== Atp10a Phospholipid-transporting ATPase VA in Mus musculus ==

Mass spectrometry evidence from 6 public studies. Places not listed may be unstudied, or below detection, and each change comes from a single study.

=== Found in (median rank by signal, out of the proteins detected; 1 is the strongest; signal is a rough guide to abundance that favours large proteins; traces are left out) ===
T-cell blasts	no. 1900 of 4100 (1 study)
brain endothelial cells	no. 3600 of 5500 (1 study)

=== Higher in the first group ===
primary CD4+ T cells from mice transduced with an empty vector | CD3/CD28 activation for 24 h vs non-stimulated, empty vector | quantified only in Control 24 h (n=4)
primary CD4+ T cells from mice transduced with an empty vector | CD3/CD28 activation for 48 h vs non-stimulated, empty vector | quantified only in Control 48 h (n=4)
mouse embryonic fibroblasts with non-phosphorylatable eIF2α (S51A, A/A) | 200 nM halofuginone (5 h) vs untreated, in eIF2α A/A cells | 1.5x (n=2)

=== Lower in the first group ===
membrane fraction of bone marrow cells from INR leukemic mice co-cultured with bone marrow endothelial cells | Compound 27 Elovl1 inhibitor (7 days) vs vehicle | 1.8x (n=3)

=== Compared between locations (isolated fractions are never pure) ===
Mus musculus T-cell blasts | TIS vs parental cell lysate | 16x higher (n=3)
Mus musculus T-cell blasts | exosomes vs parental cell lysate | 11x higher (n=3)
Mus musculus T-cell blasts | CD8+ vs CD4+ T-cell blast lysate | 5.8x lower (n=3)

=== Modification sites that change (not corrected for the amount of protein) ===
S470 phosphorylation (O54827): quiescent primary lung fibroblasts from mice, grown to confluence in culture | 32 °C vs 37 °C, both in 350 mOsm/l medium | 1.5x higher (n=2)